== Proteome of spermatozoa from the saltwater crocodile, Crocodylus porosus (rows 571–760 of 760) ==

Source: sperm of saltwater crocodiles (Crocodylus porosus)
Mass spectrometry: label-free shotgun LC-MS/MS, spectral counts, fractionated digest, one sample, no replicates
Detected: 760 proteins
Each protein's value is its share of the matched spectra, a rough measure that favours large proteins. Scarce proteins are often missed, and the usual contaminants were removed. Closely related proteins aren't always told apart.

F1NJ08: 0.052%; N307_11755 (NEDD8-activating enzyme E1 catalytic subunit) from Dryobates pubescens: 0.052%; UBA7 (Ubiquitin-like modifier-activating enzyme 6) from Alligator mississippiensis: 0.052%; Y1Q_0021009 (Calponin-homology (CH) domain-containing protein) from Alligator mississippiensis: 0.052%; CSNK1G1 (non-specific serine/threonine protein kinase) from Meleagris gallopavo: 0.052%; Y1Q_0006656 (HECT-type E3 ubiquitin transferase) from Alligator mississippiensis: 0.052%; NUCB1 (Nucleobindin-1) from Alligator mississippiensis: 0.052%; TRA2A (Transformer-2 protein homolog alpha) from Meleagris gallopavo: 0.052%; SLC25A25 (Calcium-binding mitochondrial carrier protein SCaMC-2 isoform A) from Alligator mississippiensis: 0.052%; Y1Q_0016002 (Phospholipase A2) from Alligator mississippiensis: 0.052%; SBDS (Ribosome maturation protein SBDS) from Alligator mississippiensis: 0.052%; Y1Q_0004869 (Exportin-7/Ran-binding protein 17 TPR repeats domain-containing protein) from Alligator mississippiensis: 0.052%; EIF2B1 (Translation initiation factor eIF2B subunit alpha) from Alligator mississippiensis: 0.052%.
AIFM1 (Apoptosis-inducing factor 1, mitochondrial) from Anas platyrhynchos: 0.052%; OTUB1 (Ubiquitin thioesterase) from Alligator mississippiensis: 0.052%; Y1Q_0008027 (Uncharacterized protein) from Alligator mississippiensis: 0.052%; PFN3 (Profilin) from Alligator mississippiensis: 0.052%; ATPIF1 (ATPase inhibitor, mitochondrial) from Alligator mississippiensis: 0.052%; AK6 (Adenylate kinase isoenzyme 6) from Alligator mississippiensis: 0.052%; B5G4P8 (Histone H3) from Taeniopygia guttata: 0.052%; PA2G4 (Proliferation-associated protein 2G4) from Alligator mississippiensis: 0.052%; CCDC127 (Coiled-coil domain-containing protein 127) from Alligator mississippiensis: 0.052%; NRAS (small monomeric GTPase) from Anas platyrhynchos: 0.052%; AAES_55691 (SH3 domain-binding glutamic acid-rich-like protein 1) from Amazona aestiva: 0.039%; AAES_191245 (Isocitrate dehydrogenase [NAD] subunit, mitochondrial) from Amazona aestiva: 0.039%; N303_09544 (Hemoglobin subunit beta) from Cuculus canorus: 0.039%.
N300_11357 (O-acetyl-ADP-ribose deacetylase MACROD2) from Calypte anna: 0.039%; N325_06948 (small monomeric GTPase) from Colius striatus: 0.039%; N326_07891 (Ovochymase-2) from Eurypyga helias: 0.039%; N309_13817 (Large ribosomal subunit protein uL15) from Tinamus guttatus: 0.039%; AAES_95182 (Profilin) from Amazona aestiva: 0.039%; AAES_103073 (Guided entry of tail-anchored proteins factor 1) from Amazona aestiva: 0.039%; AAES_33862 (NADH dehydrogenase [ubiquinone] iron-sulfur protein 2, mitochondrial) from Amazona aestiva: 0.039%; AAES_87195 (small monomeric GTPase) from Amazona aestiva: 0.039%; Y1Q_0018455 (Keratin, type I cytoskeletal 20) from Alligator mississippiensis: 0.039%; IARSL (isoleucine--tRNA ligase) from Alligator mississippiensis: 0.039%; FAM71F2 (Protein FAM71F2) from Alligator mississippiensis: 0.039%; DRC3 (Dynein regulatory complex subunit 3) from Alligator mississippiensis: 0.039%; PPP2R5C (Serine/threonine protein phosphatase 2A regulatory subunit) from Alligator mississippiensis: 0.039%.
SAXO1 (Stabilizer of axonemal microtubules 1) from Alligator mississippiensis: 0.039%; Y1Q_0002699 (Uncharacterized protein) from Alligator mississippiensis: 0.039%; HSPA9 (Stress-70 protein, mitochondrial) from Anas platyrhynchos: 0.039%; RAB13 (Ras-related protein Rab-13) from Alligator mississippiensis: 0.039%; Y1Q_0014620 (Dynein heavy chain hydrolytic ATP-binding dynein motor region domain-containing protein) from Alligator mississippiensis: 0.039%; Y1Q_0004329 (Quinone oxidoreductase-like protein 2) from Alligator mississippiensis: 0.039%; HSDL2 (Hydroxysteroid dehydrogenase-like protein 2) from Alligator mississippiensis: 0.039%; N302_16150 (Protein SEC13 homolog) from Corvus brachyrhynchos: 0.039%; N340_11382 (Pyridoxal-dependent decarboxylase domain-containing protein 1) from Tauraco erythrolophus: 0.039%; N336_01585 (Coiled-coil domain-containing protein 77) from Phalacrocorax carbo: 0.039%; N309_09035 (leucine--tRNA ligase) from Tinamus guttatus: 0.039%; Y1Q_0000370 (Sperm microtubule inner protein 1 C-terminal domain-containing protein) from Alligator mississippiensis: 0.039%; GAPDH (Glyceraldehyde-3-phosphate dehydrogenase) from Alligator mississippiensis: 0.039%.
EMC1 (ER membrane protein complex subunit 1) from Alligator mississippiensis: 0.039%; BAG6 (BCL2-associated athanogene 6) from Alligator mississippiensis: 0.039%; HEXB (Beta-hexosaminidase) from Alligator mississippiensis: 0.039%; AHNAK2L (Protein AHNAK2) from Alligator mississippiensis: 0.039%; LRRC34 (Leucine-rich repeat-containing protein 34) from Alligator mississippiensis: 0.039%; NHLRC3 (NHL repeat-containing protein 3) from Alligator mississippiensis: 0.039%; HBB (Beta-globin subunit) from Crocodylus porosus: 0.039%; A0A1D5PT94: 0.039%; A0A1D5PG44: 0.039%; LTA4H (Leukotriene A(4) hydrolase) from Alligator mississippiensis: 0.039%; NDUFAF4 (NADH dehydrogenase [ubiquinone] 1 alpha subcomplex assembly factor 4) from Alligator mississippiensis: 0.039%; AAES_25593 (Proteasome subunit beta) from Amazona aestiva: 0.039%; SUN3 (SUN domain-containing protein 3 isoform D) from Alligator mississippiensis: 0.039%.
Y1Q_0013058 (DNA double-strand break repair Rad50 ATPase) from Alligator mississippiensis: 0.039%; RPL30 (Large ribosomal subunit protein eL30) from Alligator mississippiensis: 0.039%; SPAG8 (Sperm-associated antigen 8 isoform A) from Alligator mississippiensis: 0.039%; LRRC74A (Leucine-rich repeat-containing protein 74A isoform A) from Alligator mississippiensis: 0.039%; ARIH2 (E3 ubiquitin-protein ligase ARIH2) from Alligator mississippiensis: 0.039%; BCL2L1 (Bcl-2-like protein 1) from Alligator mississippiensis: 0.039%; IPO4 (Importin-4) from Alligator mississippiensis: 0.039%; Y1Q_0024284 (Acrosin-binding protein) from Alligator mississippiensis: 0.039%; Y1Q_0000357 (Perilipin-3-like) from Alligator mississippiensis: 0.039%; DCUN1D2 (DCN1-like protein) from Alligator mississippiensis: 0.039%; Y1Q_0018810 (Nuclear pore membrane glycoprotein 210-like) from Alligator mississippiensis: 0.039%; A0A1D5P850: 0.039%; SPERT (Spermatid-associated protein) from Alligator mississippiensis: 0.039%.
Y1Q_0005769 (CI116 protein) from Alligator mississippiensis: 0.039%; Y1Q_0010910 (Small ribosomal subunit protein uS11) from Alligator mississippiensis: 0.039%; Y1Q_0007463 (NADP-dependent oxidoreductase domain-containing protein) from Alligator mississippiensis: 0.039%; SPR (Sepiapterin reductase) from Alligator mississippiensis: 0.039%; TPD52L2-1 (Tumor protein D54 isoform A) from Alligator mississippiensis: 0.039%; TRAPPC10 (Trafficking protein particle complex subunit 10) from Alligator mississippiensis: 0.039%; NAGA (Alpha-galactosidase) from Alligator mississippiensis: 0.039%; GLB1L2 (Beta-galactosidase) from Alligator mississippiensis: 0.039%; STPG2-1 (Sperm-tail PG-rich repeat-containing protein 2 isoform C) from Alligator mississippiensis: 0.039%; NUP43 (Nucleoporin Nup43) from Alligator mississippiensis: 0.039%; Y1Q_0017213 (Coiled-coil domain-containing protein 70-like) from Alligator mississippiensis: 0.039%; BBOF1 (Basal body-orientation factor 1) from Alligator mississippiensis: 0.039%; CASC1 (Dynein axonemal intermediate chain 7) from Alligator mississippiensis: 0.039%.
Y1Q_0024073 (Large ribosomal subunit protein uL3) from Alligator mississippiensis: 0.039%; PLAT (Plasminogen activator) from Alligator mississippiensis: 0.039%; L2HGDH (L-2-hydroxyglutarate dehydrogenase, mitochondrial) from Alligator mississippiensis: 0.039%; MARS (Methionine--tRNA ligase, cytoplasmic) from Alligator mississippiensis: 0.039%; XPO7 (Exportin-7 isoform A) from Alligator mississippiensis: 0.039%; IMP3 (U3 small nucleolar ribonucleoprotein IMP3) from Alligator mississippiensis: 0.039%; PLSCR1 (Phospholipid scramblase) from Alligator mississippiensis: 0.039%; LGALS9 (Galectin) from Alligator mississippiensis: 0.039%; FDPS (Farnesyl pyrophosphate synthase) from Alligator mississippiensis: 0.039%; ACTRT2-1 (Actin-related protein T2) from Alligator mississippiensis: 0.039%; U3I937: 0.039%; XPNPEP1 (Xaa-Pro aminopeptidase 1) from Alligator mississippiensis: 0.039%; GNS (N-acetylglucosamine-6-sulfatase) from Anas platyrhynchos: 0.039%.
ACTN4 (Alpha-actinin-4) from Gallus gallus: 0.039%; FAF2 (FAS-associated factor 2) from Taeniopygia guttata: 0.039%; Z169_04026 (Dynein heavy chain 8, axonemal) from Egretta garzetta: 0.039%; Y1Q_0004451 (Uncharacterized protein) from Alligator mississippiensis: 0.039%; Z169_04513 (Ras-related protein Rab-7a) from Egretta garzetta: 0.039%; N333_13168 (1-acyl-sn-glycerol-3-phosphate acyltransferase epsilon) from Nestor notabilis: 0.039%; SLC25A12 (Calcium-binding mitochondrial carrier protein Aralar1) from Alligator mississippiensis: 0.039%; ATP6V1F (V-type proton ATPase subunit F) from Alligator mississippiensis: 0.039%; AUH (Methylglutaconyl-CoA hydratase, mitochondrial) from Alligator mississippiensis: 0.039%; KIF27 (Kinesin-like protein KIF27) from Alligator mississippiensis: 0.039%; DNM3 (dynamin GTPase) from Alligator mississippiensis: 0.039%; PSME4 (Proteasome activator complex subunit 4) from Alligator mississippiensis: 0.039%; MDH1 (Malate dehydrogenase) from Alligator mississippiensis: 0.039%.
VWA8 (von Willebrand factor A domain-containing protein 8) from Alligator mississippiensis: 0.039%; ALDH4A1 (Multifunctional fusion protein) from Alligator mississippiensis: 0.039%; ALPL (Alkaline phosphatase) from Alligator mississippiensis: 0.039%; IVD (Isovaleryl-CoA dehydrogenase, mitochondrial) from Alligator mississippiensis: 0.039%; PPCS (Phosphopantothenate--cysteine ligase) from Alligator mississippiensis: 0.039%; Y1Q_0008259 (Short-chain dehydrogenase/reductase family 42E member 1) from Alligator mississippiensis: 0.039%; SPHK1 (sphingosine kinase) from Alligator mississippiensis: 0.039%; RPL7 (Large ribosomal subunit protein uL30) from Taeniopygia guttata: 0.039%; A0A1D5P6L7: 0.039%; Y1Q_0018317 (Zona pellucida-binding protein 2-like) from Alligator mississippiensis: 0.039%; PRPS2 (Ribose-phosphate pyrophosphokinase 2) from Alligator mississippiensis: 0.039%; N312_00833 (Armadillo repeat-containing protein 4) from Balearica regulorum: 0.039%; N340_10929 (eIF3 p167) from Tauraco erythrolophus: 0.039%.
AAES_156251 (Vesicle-trafficking protein SEC22b) from Amazona aestiva: 0.039%; TPI1 (Triosephosphate isomerase) from Alligator mississippiensis: 0.039%; DARS2 (Aspartate--tRNA ligase, mitochondrial) from Alligator mississippiensis: 0.039%; Y1Q_0000148 (non-specific serine/threonine protein kinase) from Alligator mississippiensis: 0.039%; APPL1 (DCC-interacting protein 13-alpha) from Alligator mississippiensis: 0.039%; ACAD9 (Complex I assembly factor ACAD9, mitochondrial) from Alligator mississippiensis: 0.039%; EFCAB5 (EF-hand calcium-binding domain-containing protein 5 isoform A) from Alligator mississippiensis: 0.039%; WDR17 (WD repeat-containing protein 17 isoform C) from Alligator mississippiensis: 0.039%; LANCL1 (Glutathione S-transferase LANCL1) from Alligator mississippiensis: 0.039%; PCNT (Pericentrin isoform A) from Alligator mississippiensis: 0.039%; HIBCH (3-hydroxyisobutyryl-CoA hydrolase) from Alligator mississippiensis: 0.039%; MEX3D (RNA-binding protein MEX3D) from Alligator mississippiensis: 0.039%; XPNPEP3 (Xaa-Pro aminopeptidase 3) from Alligator mississippiensis: 0.039%.
THOP1 (Thimet oligopeptidase) from Alligator mississippiensis: 0.039%; MORN3 (MORN repeat-containing protein 3) from Alligator mississippiensis: 0.039%; LMNTD2 (Lamin tail domain-containing protein 2 isoform A) from Alligator mississippiensis: 0.039%; KIF2A (Kinesin-like protein) from Alligator mississippiensis: 0.039%; Y1Q_0006786 (Uncharacterized protein) from Alligator mississippiensis: 0.039%; Y1Q_0024331 (aldose reductase) from Alligator mississippiensis: 0.039%; PPIL6 (Peptidyl-prolyl cis-trans isomerase) from Alligator mississippiensis: 0.039%; EPHX2 (Bifunctional epoxide hydrolase 2) from Alligator mississippiensis: 0.039%; RPS9 (Small ribosomal subunit protein uS4) from Alligator mississippiensis: 0.039%; U3IBS3: 0.039%; AS27_04373 (Vesicle-associated membrane protein 7) from Aptenodytes forsteri: 0.039%; N305_02722 (Non-selective voltage-gated ion channel VDAC2) from Manacus vitellinus: 0.039%; AAES_22911 (Transmembrane 9 superfamily member) from Amazona aestiva: 0.039%.
OBSL1 (Iron-sulfur cluster assembly factor IBA57, mitochondrial) from Alligator mississippiensis: 0.039%; SCP2 (Sterol carrier protein 2) from Alligator mississippiensis: 0.039%; Y1Q_0023196 (DUF4550 domain-containing protein) from Alligator mississippiensis: 0.039%; NIF3L1 (NIF3-like protein 1) from Alligator mississippiensis: 0.039%; Y1Q_0003439 (Coiled-coil domain-containing protein 90B, mitochondrial) from Alligator mississippiensis: 0.039%; Y1Q_0008677 (Uncharacterized protein) from Alligator mississippiensis: 0.039%; AFG3L2 (AFG3-like protein 2 isoform B) from Alligator mississippiensis: 0.039%; Y1Q_0004436 (Cilia- and flagella-associated protein 45) from Alligator mississippiensis: 0.039%; NUDT3 (diphosphoinositol-polyphosphate diphosphatase) from Alligator mississippiensis: 0.039%; PPM1B-1 (Protein phosphatase 1B isoform A) from Alligator mississippiensis: 0.039%; AK7 (Adenylate kinase 7) from Alligator mississippiensis: 0.039%; SFXN2 (Sidoreflexin) from Alligator mississippiensis: 0.039%; AAES_204868 (Tyrosine-protein kinase) from Amazona aestiva: 0.039%.
Y1Q_0005861 (Ciliary microtubule inner protein 2C) from Alligator mississippiensis: 0.039%; Y1Q_0016874 (Tetratricopeptide repeat protein 38) from Alligator mississippiensis: 0.039%; Y1Q_0015780 (Retinol dehydrogenase 8-like) from Alligator mississippiensis: 0.039%; STIP1 (Stress-induced-phosphoprotein 1) from Alligator mississippiensis: 0.039%; LRGUK (Leucine-rich repeat and guanylate kinase domain-containing protein isoform B) from Alligator mississippiensis: 0.039%; Y1Q_0000087 (Cystathionine beta-synthase) from Alligator mississippiensis: 0.039%; ACAD8 (Isobutyryl-CoA dehydrogenase, mitochondrial) from Alligator mississippiensis: 0.039%; Y1Q_0018779 (Calcium-transporting ATPase) from Alligator mississippiensis: 0.039%; TKFC (Triokinase/FMN cyclase) from Alligator mississippiensis: 0.039%; ZPBP-1 (Zona pellucida-binding protein 1 isoform C) from Alligator mississippiensis: 0.039%; RRAGB (Ras-related GTP-binding protein) from Alligator mississippiensis: 0.039%; A0A0K1R5T3 (ADP/ATP translocase) from Anser anser: 0.039%; BDH1 (D-beta-hydroxybutyrate dehydrogenase, mitochondrial) from Alligator mississippiensis: 0.039%.
CFAP99 (Cilia- and flagella-associated protein 99) from Alligator mississippiensis: 0.039%; PSMD11 (26S proteasome non-ATPase regulatory subunit 11) from Alligator mississippiensis: 0.039%; CCDC7-1 (Golgin subfamily B member 1 isoform B) from Alligator mississippiensis: 0.039%; PGRMC2 (Membrane-associated progesterone receptor component 2) from Alligator mississippiensis: 0.039%; Y1Q_0001185 (Heat shock 70 kDa protein 4L) from Alligator mississippiensis: 0.039%; FER (Tyrosine-protein kinase Fer) from Alligator mississippiensis: 0.039%; RPN1 (Dolichyl-diphosphooligosaccharide--protein glycosyltransferase subunit 1) from Anas platyrhynchos: 0.039%; SRSF7 (Serine/arginine-rich splicing factor 7) from Gallus gallus: 0.039%.